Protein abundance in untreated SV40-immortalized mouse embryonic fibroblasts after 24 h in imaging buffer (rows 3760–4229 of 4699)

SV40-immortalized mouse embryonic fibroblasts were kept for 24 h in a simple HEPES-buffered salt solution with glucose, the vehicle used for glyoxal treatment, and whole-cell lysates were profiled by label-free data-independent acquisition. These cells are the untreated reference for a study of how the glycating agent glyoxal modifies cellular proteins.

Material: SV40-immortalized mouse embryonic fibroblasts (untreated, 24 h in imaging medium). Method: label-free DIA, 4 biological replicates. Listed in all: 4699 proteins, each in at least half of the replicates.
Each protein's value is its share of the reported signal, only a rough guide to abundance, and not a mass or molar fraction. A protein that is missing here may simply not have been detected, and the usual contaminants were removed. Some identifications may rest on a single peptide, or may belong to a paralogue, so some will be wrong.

- Pole [Q9WVF7]  17 ppm
- Ciao3 [Q7TMW6]  17 ppm
- Araf [P04627]  17 ppm
- Fth1 [P09528]  17 ppm
- Txnrd2 [Q9JLT4]  17 ppm
- Rad18 [Q9QXK2]  17 ppm
- Strip1 [Q8C079]  17 ppm
- Pus10 [Q9D3U0]  17 ppm
- Axl [Q00993]  17 ppm
- Arhgap17 [Q3UIA2]  17 ppm
- Uxs1 [Q91XL3]  17 ppm
- Lage3 [Q9CR70]  17 ppm
- Myh6/Myh7 [Q02566]  17 ppm
- Cct6b [Q61390]  17 ppm
- Trmt5 [Q9D0C4]  17 ppm
- Lpgat1 [Q91YX5]  17 ppm
- Agap3 [Q8VHH5]  17 ppm
- Agpat5 [Q9D1E8]  16 ppm
- Sil1 [Q9EPK6]  16 ppm
- Haus3 [Q8QZX2]  16 ppm
- Mbd2 [Q9Z2E1]  16 ppm
- Ddrgk1 [Q80WW9]  16 ppm
- Zw10 [O54692]  16 ppm
- Efl1 [Q8C0D5]  16 ppm
- Slx9 [P58468]  16 ppm
- Stx18 [Q8VDS8]  16 ppm
- Fam76b [Q80XP8]  16 ppm
- Mettl14 [Q3UIK4]  16 ppm
- Cdk6 [Q64261]  16 ppm
- Wdr55 [Q9CX97]  16 ppm
- Haus5 [Q9D786]  16 ppm
- Atpaf2 [Q91YY4]  16 ppm
- Smad1 [P70340]  16 ppm
- Gtf3c5 [Q8R2T8]  16 ppm
- Ctdspl2 [Q8BG15]  16 ppm
- Chmp6 [P0C0A3]  16 ppm
- Mapkapk2 [P49138]  16 ppm
- Anapc5 [Q8BTZ4]  16 ppm
- Trappc6b [Q9D289]  16 ppm
- Coro7 [Q9D2V7]  16 ppm
- Mettl26 [Q9DCS2]  16 ppm
- Ctu2 [Q3U308]  16 ppm
- Cdh13 [Q9WTR5]  16 ppm
- Mms19 [Q9D071]  16 ppm
- Prmt7 [Q922X9]  16 ppm
- Pold2 [O35654]  16 ppm
- Naa11 [Q3UX61]  16 ppm
- Selenoi [Q80TA1]  16 ppm
- Clip2 [Q9Z0H8]  16 ppm
- Prcp [Q7TMR0]  16 ppm
- Pdcl [Q9DBX2]  16 ppm
- Mrps11 [Q9DCA2]  16 ppm
- Fosl1 [P48755]  16 ppm
- Ppp2r5a [Q6PD03]  16 ppm
- Rrp1b [Q91YK2]  16 ppm
- Aebp1 [Q640N1]  16 ppm
- Ephx1 [Q9D379]  16 ppm
- Tubgcp3 [P58854]  16 ppm
- Ints9 [Q8K114]  16 ppm
- Myo9b [Q9QY06]  16 ppm
- Atp6v0a2 [P15920]  16 ppm
- Myo6 [Q64331]  16 ppm
- Tdrd3 [Q91W18]  16 ppm
- Chd2 [E9PZM4]  16 ppm
- Fam234a [Q8C0Z1]  16 ppm
- Faim [Q9WUD8]  16 ppm
- Pnkp [Q9JLV6]  16 ppm
- Ctc1 [Q5SUQ9]  16 ppm
- Inpp1 [P49442]  16 ppm
- Pxdn [Q3UQ28]  16 ppm
- Ppp1r13l [Q5I1X5]  16 ppm
- Stat1 [P42225]  16 ppm
- Fam111a [Q9D2L9]  16 ppm
- B3glct [Q8BHT6]  16 ppm
- Exoc5 [Q3TPX4]  16 ppm
- Uqcc4 [Q6RUT7]  16 ppm
- Pias1/Pias2 [O88907]  16 ppm
- Dnajc5 [P60904]  16 ppm
- Ints6 [Q6PCM2]  16 ppm
- Pex11b [Q9Z210]  16 ppm
- Rnf213 [E9Q555]  16 ppm
- Nedd4l [Q8CFI0]  16 ppm
- Ciao1 [Q99KN2]  16 ppm
- Polr3f [Q921X6]  16 ppm
- Thoc5 [Q8BKT7]  16 ppm
- Lpcat3 [Q91V01]  16 ppm
- Samd4a [Q8CBY1]  16 ppm
- Nol12 [Q8BG17]  16 ppm
- Mettl13 [Q91YR5]  16 ppm
- Tox4 [Q8BU11]  16 ppm
- Slit2 [Q9R1B9]  16 ppm
- Aven [Q9D9K3]  15 ppm
- Trmt61a [Q80XC2]  15 ppm
- Babam1 [Q3UI43]  15 ppm
- Srbd1 [Q497V5]  15 ppm
- Gosr2 [O35166]  15 ppm
- Pml [Q60953]  15 ppm
- Urm1 [Q9D2P4]  15 ppm
- Akr1e2 [Q9DCT1]  15 ppm
- Mrpl47 [Q8K2Y7]  15 ppm
- H2bc18 [Q64525]  15 ppm
- Zwint [Q9CQU5]  15 ppm
- Rex1bd [Q9CYZ6]  15 ppm
- Fyttd1 [Q91Z49]  15 ppm
- Rnf185 [Q91YT2]  15 ppm
- Zfp91 [Q62511]  15 ppm
- Ube2g1 [P62254]  15 ppm
- Pdk1 [Q8BFP9]  15 ppm
- Selenoh [Q3UQA7]  15 ppm
- Dido1 [Q8C9B9]  15 ppm
- Hspb1 [P14602]  15 ppm
- Armcx2 [Q6A058]  15 ppm
- Ampd1 [Q3V1D3]  15 ppm
- Med21 [Q9CQ39]  15 ppm
- Snx24 [Q9CRB0]  15 ppm
- Slmap [Q3URD3]  15 ppm
- Mphosph6 [Q9D1Q1]  15 ppm
- Med9 [Q8VCS6]  15 ppm
- Dusp14 [Q9JLY7]  15 ppm
- Atpaf1 [Q811I0]  15 ppm
- Tarbp2 [P97473]  15 ppm
- Inppl1 [Q6P549]  15 ppm
- Cdca8 [Q8BHX3]  15 ppm
- Dyrk1a [Q61214]  15 ppm
- Mta3 [Q924K8]  15 ppm
- Exoc7 [O35250]  15 ppm
- Dcp1a [Q91YD3]  15 ppm
- Lmf1 [Q3U3R4]  15 ppm
- Higd1a [Q9JLR9]  15 ppm
- Znf830 [Q8R1N0]  15 ppm
- Plk1 [Q07832]  15 ppm
- Cdc42se2 [Q8BGH7]  15 ppm
- Gtf2e2 [Q9D902]  15 ppm
- Sumf1 [Q8R0F3]  15 ppm
- Dab2 [P98078]  15 ppm
- Tmem186 [Q9CR76]  15 ppm
- Ascc3 [E9PZJ8]  15 ppm
- Ubl7 [Q91W67]  15 ppm
- Rrp36 [Q3UFY0]  15 ppm
- Tjp2 [Q9Z0U1]  15 ppm
- Usp16 [Q99LG0]  15 ppm
- Triap1 [Q9D8Z2]  15 ppm
- Kifbp [Q6ZPU9]  15 ppm
- Tmem120a [Q8C1E7]  15 ppm
- Arih2 [Q9Z1K6]  15 ppm
- Q9CQ90 – Uncharacterized protein C9orf85 homolog  15 ppm
- Chchd6 [Q91VN4]  15 ppm
- LRWD1 [Q8BUI3]  15 ppm
- Ubr2 [Q6WKZ8]  15 ppm
- S100a14 [Q9D2Q8]  15 ppm
- Pxk [Q8BX57]  15 ppm
- Cog5 [Q8C0L8]  15 ppm
- Bsdc1 [Q80Y55]  15 ppm
- Vps51 [Q3UVL4]  15 ppm
- Tp53rkb [Q99PW4]  15 ppm
- Plxna1 [P70206]  15 ppm
- Clptm1l [Q8BXA5]  15 ppm
- Med25 [Q8VCB2]  15 ppm
- Khdc4 [Q3TCX3]  15 ppm
- Kif22 [Q3V300]  15 ppm
- Ndel1 [Q9ERR1]  15 ppm
- Macrod1 [Q922B1]  15 ppm
- Ptk2 [P34152]  15 ppm
- Mical1 [Q8VDP3]  14 ppm
- Riok2 [Q9CQS5]  14 ppm
- Cog2 [Q921L5]  14 ppm
- Ccnc [Q62447]  14 ppm
- Smc6 [Q924W5]  14 ppm
- Tbc1d1 [Q60949]  14 ppm
- Slc25a17 [O70579]  14 ppm
- Arhgap10 [Q6Y5D8]  14 ppm
- Pm20d1 [Q8C165]  14 ppm
- Sirt1 [Q923E4]  14 ppm
- Clcn5 [Q9WVD4]  14 ppm
- Mrps7 [Q80X85]  14 ppm
- Vps45 [P97390]  14 ppm
- Med28 [Q920D3]  14 ppm
- Cxcl15 [Q9WVL7]  14 ppm
- Exoc3 [Q6KAR6]  14 ppm
- Dmap1 [Q9JI44]  14 ppm
- Pacs1 [Q8K212]  14 ppm
- Spc24 [Q9D083]  14 ppm
- Tab1 [Q8CF89]  14 ppm
- Ndc80 [Q9D0F1]  14 ppm
- Kcmf1 [Q80UY2]  14 ppm
- Nectin2 [P32507]  14 ppm
- Safb2 [Q80YR5]  14 ppm
- Actg1 [P63260]  14 ppm
- Cbr3 [Q8K354]  14 ppm
- Cog1 [Q9Z160]  14 ppm
- Pole3 [Q9JKP7]  14 ppm
- Trrap [Q80YV3]  14 ppm
- Prkab1 [Q9R078]  14 ppm
- Nuf2 [Q99P69]  14 ppm
- Top3b [Q9Z321]  14 ppm
- Ddhd2 [Q80Y98]  14 ppm
- Sel1l [Q9Z2G6]  14 ppm
- Sgcd [P82347]  14 ppm
- Gpkow [Q56A08]  14 ppm
- Spryd7 [Q3TFQ1]  14 ppm
- Med1 [Q925J9]  14 ppm
- Xpnpep3 [B7ZMP1]  14 ppm
- Rab11fip1 [Q9D620]  14 ppm
- Galc [P54818]  14 ppm
- Plcg1 [Q62077]  14 ppm
- Prkrip1 [Q9CWV6]  14 ppm
- Notch2 [O35516]  14 ppm
- Cdc42bpb [Q7TT50]  14 ppm
- Acp6 [Q8BP40]  14 ppm
- Xxylt1 [Q3U4G3]  14 ppm
- Kansl1l [Q5DTI6]  14 ppm
- Pccb [Q99MN9]  14 ppm
- Gpatch4 [Q3TFK5]  14 ppm
- Nsrp1 [Q5NCR9]  14 ppm
- Naa16 [Q9DBB4]  14 ppm
- Ncs1 [Q8BNY6]  14 ppm
- Cbfb [Q08024]  14 ppm
- Mpz [P27573]  14 ppm
- Nedd1 [P33215]  14 ppm
- Pcm1 [Q9R0L6]  14 ppm
- Vps18 [Q8R307]  14 ppm
- Vars2 [Q3U2A8]  14 ppm
- Tomm7 [Q9D173]  14 ppm
- Mdp1 [Q9D967]  14 ppm
- Nr3c1 [P06537]  14 ppm
- Mcm3ap [Q9WUU9]  14 ppm
- Dnajc17 [Q91WT4]  14 ppm
- Mrps18b [Q99N84]  14 ppm
- Sec24a [Q3U2P1]  14 ppm
- Custos [Q3UY34]  14 ppm
- Efemp1 [Q8BPB5]  14 ppm
- Pik3r3 [Q64143]  14 ppm
- Med16 [Q6PGF3]  14 ppm
- Itfg1 [Q99KW9]  14 ppm
- Sts [P50427]  14 ppm
- Nherf1 [P70441]  14 ppm
- Rbm34 [Q8C5L7]  14 ppm
- Ints5 [Q8CHT3]  14 ppm
- Nmd3 [Q99L48]  14 ppm
- Steep1 [Q8VDP2]  13 ppm
- Mettl16 [Q9CQG2]  13 ppm
- Retreg3 [Q9CQV4]  13 ppm
- Abcg2 [Q7TMS5]  13 ppm
- Rbmx2 [Q8R0F5]  13 ppm
- Spns1 [Q8R0G7]  13 ppm
- Fbxo4 [Q8CHQ0]  13 ppm
- Gtf2h4 [O70422]  13 ppm
- Clpb [Q60649]  13 ppm
- Agpat3 [Q9D517]  13 ppm
- Ckap2l [Q7TS74]  13 ppm
- Cactin [Q9CS00]  13 ppm
- Slc12a9 [Q99MR3]  13 ppm
- Rabep2 [Q91WG2]  13 ppm
- Acad11 [Q80XL6]  13 ppm
- Cnot10 [Q8BH15]  13 ppm
- Suv39h1 [O54864]  13 ppm
- Bcl7a [Q9CXE2]  13 ppm
- Hdac8 [Q8VH37]  13 ppm
- Cdk7 [Q03147]  13 ppm
- Ccnb2 [P30276]  13 ppm
- Exoc1 [Q8R3S6]  13 ppm
- Pcid2 [Q8BFV2]  13 ppm
- Hsdl2 [Q2TPA8]  13 ppm
- Dock1 [Q8BUR4]  13 ppm
- Mcm10 [Q0VBD2]  13 ppm
- Ccz1 [Q8C1Y8]  13 ppm
- Spc25 [Q3UA16]  13 ppm
- Rfx1 [P48377]  13 ppm
- Xylb [Q3TNA1]  13 ppm
- Rsrp1 [Q3UC65]  13 ppm
- Tor3a [Q9ER38]  13 ppm
- Zfand6 [Q9DCH6]  13 ppm
- Gpalpp1 [Q69ZC8]  13 ppm
- Parg [O88622]  13 ppm
- Msra [Q9D6Y7]  13 ppm
- Q9CYI0 – Protein Njmu-R1  13 ppm
- Dhrs13 [Q5SS80]  13 ppm
- Chchd1 [Q9CQA6]  13 ppm
- Tvp23b [Q9D8T4]  13 ppm
- Tcf25 [Q8R3L2]  13 ppm
- Pik3r4 [Q8VD65]  13 ppm
- Uap1 [Q91YN5]  13 ppm
- Oplah [Q8K010]  13 ppm
- Myl9 [Q9CQ19]  13 ppm
- Tubgcp4 [Q9D4F8]  13 ppm
- Jund [P15066]  13 ppm
- Wdr45 [Q91VM3]  13 ppm
- Sec11c [Q9D8V7]  13 ppm
- Stx17 [Q9D0I4]  13 ppm
- Noc3l [Q8VI84]  13 ppm
- Gpn1 [Q8VCE2]  13 ppm
- Pelo [Q80X73]  13 ppm
- Arl2bp [Q9D385]  13 ppm
- Mrps24 [Q9CQV5]  13 ppm
- Sumo3 [Q9Z172]  13 ppm
- Ecd [Q9CS74]  13 ppm
- Prepl [Q8C167]  13 ppm
- Rrp8 [Q9DB85]  13 ppm
- Bcl7c [O08664]  13 ppm
- Chtf18 [Q8BIW9]  13 ppm
- Q922M7 – Ashwin  13 ppm
- Med15 [Q924H2]  13 ppm
- Pik3r1 [P26450]  13 ppm
- Tmem9 [Q9CR23]  13 ppm
- Sorcs2 [Q9EPR5]  13 ppm
- Pip5k1a [P70182]  13 ppm
- Enpp4 [Q8BTJ4]  13 ppm
- Acadsb [Q9DBL1]  13 ppm
- Lmcd1 [Q8VEE1]  13 ppm
- Vps53 [Q8CCB4]  13 ppm
- Rmnd5a [Q80YQ8]  13 ppm
- Wiz [O88286]  13 ppm
- Limd1 [Q9QXD8]  12 ppm
- Agpat4 [Q8K4X7]  12 ppm
- Cnot7 [Q60809]  12 ppm
- Tbp [P29037]  12 ppm
- Mtmr9 [Q9Z2D0]  12 ppm
- Ddx54 [Q8K4L0]  12 ppm
- Terf2 [O35144]  12 ppm
- Mnat1 [P51949]  12 ppm
- Phyhipl [Q8BGT8]  12 ppm
- Numb [Q9QZS3]  12 ppm
- Helb [Q6NVF4]  12 ppm
- Lpar1 [P61793]  12 ppm
- Anapc13 [Q8R034]  12 ppm
- Ufl1 [Q8CCJ3]  12 ppm
- Syt1/Syt2 [P46096]  12 ppm
- Eml1 [Q05BC3]  12 ppm
- Specc1l [Q2KN98]  12 ppm
- Topbp1 [Q6ZQF0]  12 ppm
- R3hdm4 [Q4VBF2]  12 ppm
- Mrpl50 [Q8VDT9]  12 ppm
- Ess2 [O70279]  12 ppm
- Svil [Q8K4L3]  12 ppm
- Smtn [Q921U8]  12 ppm
- Med30 [Q9CQI9]  12 ppm
- Rabggta [Q9JHK4]  12 ppm
- Znf598 [Q80YR4]  12 ppm
- Psmg4 [P0C7N9]  12 ppm
- Galnt1 [O08912]  12 ppm
- Strbp [Q91WM1]  12 ppm
- Phc2 [Q9QWH1]  12 ppm
- Gle1 [Q8R322]  12 ppm
- Sp1 [O89090]  12 ppm
- Pex3 [Q9QXY9]  12 ppm
- Iqcb1 [Q8BP00]  12 ppm
- Ppm1l [Q8BHN0]  12 ppm
- Tanc1 [Q0VGY8]  12 ppm
- Fundc1 [Q9DB70]  12 ppm
- Ilvbl [Q8BU33]  12 ppm
- Gtse1 [Q8R080]  12 ppm
- Ppp1r9b [Q6R891]  12 ppm
- Gripap1 [Q8VD04]  12 ppm
- Ccdc86 [Q9JJ89]  12 ppm
- Itm2b [O89051]  12 ppm
- Cdk19/Cdk8 [Q8BWD8]  12 ppm
- Urb1 [Q571H0]  12 ppm
- Vps37c [Q8R105]  12 ppm
- Hmg20a [Q9DC33]  12 ppm
- Mtfr1 [Q99MB2]  12 ppm
- Ndufaf5 [A2APY7]  12 ppm
- Git2 [Q9JLQ2]  12 ppm
- Auh [Q9JLZ3]  12 ppm
- Mcl1 [P97287]  12 ppm
- Col3a1 [P08121]  12 ppm
- Lrrc8c [Q8R502]  12 ppm
- Dapk3 [O54784]  12 ppm
- Mrpl30 [Q9D7N6]  12 ppm
- Irf2bp1 [Q8R3Y8]  12 ppm
- Ppwd1 [Q8CEC6]  12 ppm
- Ints14 [Q8R3P6]  12 ppm
- Ibtk [Q6ZPR6]  12 ppm
- Mxra7 [Q9CZH7]  12 ppm
- Pik3c3 [Q6PF93]  12 ppm
- Cpne2 [P59108]  12 ppm
- Abhd6 [Q8R2Y0]  12 ppm
- Diaph2 [O70566]  12 ppm
- Rpp14 [Q9CQH8]  12 ppm
- Osbpl2 [Q8BX94]  12 ppm
- Golga7 [Q91W53]  12 ppm
- Ppip5k2 [Q6ZQB6]  12 ppm
- Mboat7 [Q8CHK3]  12 ppm
- Clybl [Q8R4N0]  12 ppm
- Sfi1 [Q3UZY0]  12 ppm
- Plppr4 [Q7TME0]  12 ppm
- Scfd2 [Q8BTY8]  12 ppm
- Mastl [Q8C0P0]  12 ppm
- Rpf1 [Q7TND5]  12 ppm
- Riok1 [Q922Q2]  12 ppm
- Golm2 [Q6P2L7]  12 ppm
- Mtor [Q9JLN9]  12 ppm
- Fut11 [Q8BHC9]  11 ppm
- Camk1d [Q8BW96]  11 ppm
- Prrc2b [Q7TPM1]  11 ppm
- Spin1 [Q61142]  11 ppm
- Gpat4 [Q8K2C8]  11 ppm
- Mcat [Q8R3F5]  11 ppm
- Sbf1 [Q6ZPE2]  11 ppm
- Q8K039 – Uncharacterized protein KIAA1143 homolog  11 ppm
- Tpst2 [O88856]  11 ppm
- Atp7a [Q64430]  11 ppm
- Ctu1 [Q99J10]  11 ppm
- Specc1 [Q5SXY1]  11 ppm
- Vps4a [Q8VEJ9]  11 ppm
- Dock5 [B2RY04]  11 ppm
- Maff [O54791]  11 ppm
- Ascc2 [Q91WR3]  11 ppm
- Rabep1 [O35551]  11 ppm
- Rab11fip5 [Q8R361]  11 ppm
- Ncor2 [Q9WU42]  11 ppm
- Rnf214 [Q8BFU3]  11 ppm
- Mindy3 [Q9CV28]  11 ppm
- Arhgef10 [Q8C033]  11 ppm
- Nbn [Q9R207]  11 ppm
- Ercc3 [P49135]  11 ppm
- Mllt11 [P97783]  11 ppm
- Mprip [P97434]  11 ppm
- Tubb4a [Q9D6F9]  11 ppm
- Frmd8 [Q3UFK8]  11 ppm
- Gxylt1 [Q3UHH8]  11 ppm
- Rbm7 [Q9CQT2]  11 ppm
- Stx2 [Q00262]  11 ppm
- Trappc12 [Q8K2L8]  11 ppm
- Rbm4 [Q8C7Q4]  11 ppm
- Polr2d [Q9D7M8]  11 ppm
- Ikbkb [O88351]  11 ppm
- Cox6a1 [P43024]  11 ppm
- Prpf39 [Q8K2Z2]  11 ppm
- Tnfaip8 [Q921Z5]  11 ppm
- Tspan31 [Q9CQ88]  11 ppm
- Spg7 [Q3ULF4]  11 ppm
- Trappc11 [B2RXC1]  11 ppm
- Dym [Q8CHY3]  11 ppm
- Ltv1 [Q6NSQ7]  11 ppm
- Tprg1l [Q9DBS2]  11 ppm
- Daglb [Q91WC9]  11 ppm
- Sp3 [O70494]  11 ppm
- Lrrfip2 [Q91WK0]  11 ppm
- B4gat1 [Q8BWP8]  11 ppm
- Mxra8 [Q9DBV4]  11 ppm
- Trappc5 [Q9CQA1]  11 ppm
- Eogt [Q8BYW9]  11 ppm
- Casc3 [Q8K3W3]  11 ppm
- Rars2 [Q3U186]  11 ppm
- Surf2 [P09926]  11 ppm
- Rnf25 [Q9QZR0]  11 ppm
- Pkd2 [O35245]  11 ppm
- Cbl [P22682]  11 ppm
- Cwc25 [Q9DBF7]  11 ppm
- Lmbrd1 [Q8K0B2]  11 ppm
- Prpf18 [Q8BM39]  11 ppm
- Creg1 [O88668]  11 ppm
- Tia1 [P52912]  11 ppm
- Cfap418 [Q3UJP5]  11 ppm
- Irs2 [P81122]  11 ppm
- Sh3pxd2a [O89032]  11 ppm
- Slc35e1 [Q8CD26]  11 ppm
- Exd2 [Q8VEG4]  11 ppm
- Fut8 [Q9WTS2]  11 ppm
- Dnm3 [Q8BZ98]  11 ppm
- Rftn2 [Q8CHX7]  11 ppm
- Mtrr [Q8C1A3]  11 ppm
- Nr2f2/Nr2f1 [P43135]  11 ppm
- Cenpc [P49452]  11 ppm
- Ppil2 [Q9D787]  11 ppm
- Foxk1 [P42128]  11 ppm
- Dhcr24 [Q8VCH6]  11 ppm
- Runx1 [Q03347]  11 ppm
- Ecsit [Q9QZH6]  11 ppm
- Rnf40 [Q3U319]  11 ppm